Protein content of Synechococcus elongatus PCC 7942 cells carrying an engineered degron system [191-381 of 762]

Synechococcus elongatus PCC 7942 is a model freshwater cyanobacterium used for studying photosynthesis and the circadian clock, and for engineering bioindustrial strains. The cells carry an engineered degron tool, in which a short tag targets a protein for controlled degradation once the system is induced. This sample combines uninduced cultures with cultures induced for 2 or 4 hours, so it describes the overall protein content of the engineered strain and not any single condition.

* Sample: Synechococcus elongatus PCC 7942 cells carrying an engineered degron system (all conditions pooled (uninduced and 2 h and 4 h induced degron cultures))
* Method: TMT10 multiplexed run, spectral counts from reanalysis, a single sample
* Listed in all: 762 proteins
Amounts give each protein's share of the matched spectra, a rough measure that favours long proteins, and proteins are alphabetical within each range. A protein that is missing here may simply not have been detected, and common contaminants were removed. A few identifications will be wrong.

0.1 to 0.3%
Biotin carboxylase (accC); Alanine--tRNA ligase (alaS); Acetylglutamate kinase (argB); Acetylornithine aminotransferase (argD); Argininosuccinate synthase (argG); Arginine biosynthesis bifunctional protein ArgJ (argJ); Aspartate-semialdehyde dehydrogenase (asd); ATP synthase subunit delta (atpH); Ribulose bisphosphate carboxylase small subunit (cbbS); ATP-dependent Clp protease proteolytic subunit 2 (clpP2); LL-diaminopimelate aminotransferase (dapL); Chaperone protein dnaK1 (dnaK1); Elongation factor P (efp); Enolase (eno); Ribosome-recycling factor (frr); ATP-dependent zinc metalloprotease FtsH (ftsH); Cell division protein FtsZ (ftsZ); 1,4-alpha-glucan branching enzyme GlgB (glgB); Oxygen-dependent coproporphyrinogen-III oxidase (hemF).
Histidinol dehydrogenase (hisD); Dihydroxy-acid dehydratase (ilvD); 4-hydroxy-3-methylbut-2-en-1-yl diphosphate synthase (ferredoxin) (ispG); 3-isopropylmalate dehydratase large subunit (leuC); Diaminopimelate decarboxylase (lysA); Cell shape-determining protein MreB (mreB); Uncharacterized protein mut3D (mut3D); PBS lyase HEAT-like repeat (nblB); NAD(P)H-quinone oxidoreductase subunit N (ndhN); Nucleoside diphosphate kinase (ndk); Transcription antitermination protein NusB (nusB); 15-cis-phytoene desaturase (pds); Cytochrome b6 (petB); Glucose-6-phosphate isomerase (pgi); Proline--tRNA ligase (proS); Photosystem II D2 protein (psbD1); Amidophosphoribosyltransferase (purF); Ribulose-phosphate 3-epimerase (rpe); Large ribosomal subunit protein uL2 (rplB).
Large ribosomal subunit protein uL13 (rplM); Large ribosomal subunit protein bL17 (rplQ); Large ribosomal subunit protein uL22 (rplV); Large ribosomal subunit protein uL23 (rplW); Large ribosomal subunit protein bL27 (rpmA); Small ribosomal subunit protein uS5 (rpsE); Small ribosomal subunit protein uS19 (rpsS); Sulfate-binding protein (sbpA); Band 7 protein (SEA0027); Serine--tRNA ligase (serS); SqdB (sqdB); Xaa-Pro aminopeptidase (Synpcc7942_0075); Acetolactate synthase (Synpcc7942_0139); Alpha-1,4 glucan phosphorylase (Synpcc7942_0244); Pentapeptide repeat (Synpcc7942_0415); Uncharacterized AAA domain-containing protein ycf46 (Synpcc7942_0417); Uncharacterized protein (Synpcc7942_0422); 3-oxoacyl-[acyl-carrier-protein] synthase 2 (Synpcc7942_0537); UDP-N-acetylglucosamine 2-epimerase (non-hydrolyzing) (Synpcc7942_0552).
3-oxoacyl-[acyl-carrier-protein] reductase (Synpcc7942_0684); Glutathione S-transferase (Synpcc7942_0788); Ribonuclease, Rne/Rng family (Synpcc7942_0878); Septum site-determining protein MinD (Synpcc7942_0896); Long-chain-fatty-acid CoA ligase (Synpcc7942_0918); DUF1517 domain-containing protein (Synpcc7942_1059); PDZ/DHR/GLGF (Synpcc7942_1101); Response regulator receiver domain protein (CheY-like) (Synpcc7942_1110); TPM domain-containing protein (Synpcc7942_1329); Uncharacterized HIT-like protein Synpcc7942_1390 (Synpcc7942_1390); Protein splicing (Intein) site (Synpcc7942_1609); Uncharacterized protein (Synpcc7942_1781); heme oxygenase (biliverdin-producing) (Synpcc7942_1858); DUF2996 domain-containing protein (Synpcc7942_1908); Fimbrial assembly protein PilC-like (Synpcc7942_2069); Anti-sigma factor antagonist (Synpcc7942_2121); F420-0:Gamma-glutamyl ligase (Synpcc7942_2400); 3-isopropylmalate dehydratase small subunit (Synpcc7942_2548); peptidylprolyl isomerase (Synpcc7942_2566).
Photosystem II assembly protein Ycf48 (ycf48).

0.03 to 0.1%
Acetyl-coenzyme A carboxylase carboxyl transferase subunit beta (accD); Magnesium-protoporphyrin IX monomethyl ester [oxidative] cyclase (acsF); N-acetyl-gamma-glutamyl-phosphate reductase (argC); 3-phosphoshikimate 1-carboxyvinyltransferase (aroA); Chorismate synthase (aroC); Asparagine--tRNA ligase (asnS); ATP synthase subunit b (atpF); ATP synthase subunit b' (atpF2); Carboxysome shell protein CcmK4 (ccmK4); ATP-dependent Clp protease proteolytic subunit 1 (clpP1); Putative ATP-dependent Clp protease proteolytic subunit-like (clpR); 4-hydroxy-tetrahydrodipicolinate reductase (dapB).
Diaminopimelate epimerase (dapF); Beta sliding clamp (dnaN); Signal recognition particle receptor FtsY (ftsY); Glutamine--fructose-6-phosphate aminotransferase [isomerizing] (glmS); 2,3-bisphosphoglycerate-independent phosphoglycerate mutase (gpmI); Ferrochelatase (hemH); ATP phosphoribosyltransferase regulatory subunit (hisZ); Circadian clock oscillator protein KaiB (kaiB); 2-dehydro-3-deoxyphosphooctonate aldolase (kdsA); Low amplitude and bright protein LabA (labA); Elongation factor 4 (lepA); Leucine--tRNA ligase (leuS).
Methionine--tRNA ligase (metG); Probable small ribosomal subunit protein cS23 (mut3G); NAD(P)H-quinone oxidoreductase subunit J (ndhJ); NAD(P)H-quinone oxidoreductase subunit K (ndhK); NAD(P)H-quinone oxidoreductase subunit M (ndhM); Nitrate import ATP-binding protein NrtD (nrtD); Phycocyanobilin:ferredoxin oxidoreductase (pcyA); Cytochrome b6-f complex iron-sulfur subunit (petC); Ferredoxin-1 (petF); Phosphate acyltransferase (plsX); Gamma-glutamyl phosphate reductase (proA); Photosystem I reaction center subunit IV (psaE).
Photosystem I reaction center subunit XI (psaL); Phosphate import ATP-binding protein PstB (pstB); Phosphoribosylaminoimidazole-succinocarboxamide synthase (purC); Phosphoribosylformylglycinamidine synthase subunit PurS (purS); Uridylate kinase (pyrH); 6,7-dimethyl-8-ribityllumazine synthase (ribH); Peptidyl-prolyl cis-trans isomerase (rot); Ribose-5-phosphate isomerase A (rpiA); Large ribosomal subunit protein uL6 (rplF); Large ribosomal subunit protein uL15 (rplO); Large ribosomal subunit protein bL20 (rplT); Large ribosomal subunit protein uL24 (rplX).
Large ribosomal subunit protein bL33 (rpmG); Small ribosomal subunit protein bS16 (rpsP); Branched-chain amino-acid ABC transport system periplasmic binding protein (SEA0029); Protein translocase subunit SecD (secD); Uncharacterized protein SEE0036 (SEE0036); ATP-binding region, ATPase-like (SEM0037); RNA polymerase sigma factor SigA1 (sigA1); Sulfite reductase [ferredoxin] (sir); Methylase involved in ubiquinone/menaquinone biosynthesis-like (Synpcc7942_0046); Single-stranded DNA-binding protein (Synpcc7942_0079); Asparaginase (Synpcc7942_0166); Phycobilisome 7.8 kDa linker polypeptide, allophycocyanin-associated, core (Synpcc7942_0325).
NADH:flavin oxidoreductases Old Yellow Enzyme family-like (Synpcc7942_0473); Phosphoglycerate mutase (Synpcc7942_0485); TPR repeat (Synpcc7942_0531); FHA domain containing protein (Synpcc7942_0565); DUF3887 domain-containing protein (Synpcc7942_0593); DUF3352 domain-containing protein (Synpcc7942_0614); RNA-binding region RNP-1 (Synpcc7942_0679); 5'-nucleotidase (Synpcc7942_0770); RNA-binding region RNP-1 (Synpcc7942_0790); Glutathione reductase (Synpcc7942_0842); Bile acid beta-glucosidase (Synpcc7942_0854); Uncharacterized protein (Synpcc7942_0862).
YjgF-like protein (Synpcc7942_0972); Anthranilate synthase component 1 (Synpcc7942_1003); Phycocyanin linker protein 9K (Synpcc7942_1051); Transcriptional regulator, XRE family (Synpcc7942_1056); UspA domain-containing protein (Synpcc7942_1115); Uncharacterized protein (Synpcc7942_1139); arsenite-transporting ATPase (Synpcc7942_1259); Uncharacterized protein (Synpcc7942_1281); YbjN domain-containing protein (Synpcc7942_1412); Uncharacterized protein (Synpcc7942_1434); DUF2854 domain-containing protein (Synpcc7942_1497); Inner membrane protein-like (Synpcc7942_1617).
Probable porin major outer membrane protein (Synpcc7942_1635); Nitroreductase (Synpcc7942_1659); Photosystem II protein PsbQ (Synpcc7942_1678); Thioredoxin domain-containing protein (Synpcc7942_1730); Ferredoxin-thioredoxin reductase, catalytic chain (Synpcc7942_1734); Alanine dehydrogenase (Synpcc7942_1760); Thioredoxin (Synpcc7942_1793); thioredoxin-dependent peroxiredoxin (Synpcc7942_1806); Flavoprotein (Synpcc7942_1809); Flavoprotein (Synpcc7942_1810); DUF4330 domain-containing protein (Synpcc7942_1932); thioredoxin-dependent peroxiredoxin (Synpcc7942_1942).
Transcriptional regulator, XRE family with cupin sensor domain (Synpcc7942_2038); Homoserine dehydrogenase (Synpcc7942_2090); magnesium chelatase (Synpcc7942_2137); Twitching motility protein (Synpcc7942_2349); Peptidyl-prolyl cis-trans isomerase (Synpcc7942_2354); Nif11 domain-containing protein (Synpcc7942_2366); Acetolactate synthase small subunit (Synpcc7942_2434); Tfp pilus assembly protein PilN-like (Synpcc7942_2452); Uncharacterized protein (Synpcc7942_2469); Aminotransferase (Synpcc7942_2545); Threonine synthase (Synpcc7942_2612); Protein Thf1 (thf1).
Threonine--tRNA ligase (thrS); thioredoxin-dependent peroxiredoxin (tpxA); Tryptophan synthase alpha chain (trpA); Anthranilate phosphoribosyltransferase (trpD); Tyrosine--tRNA ligase (tyrS); Probable zeta-carotene desaturase (zds).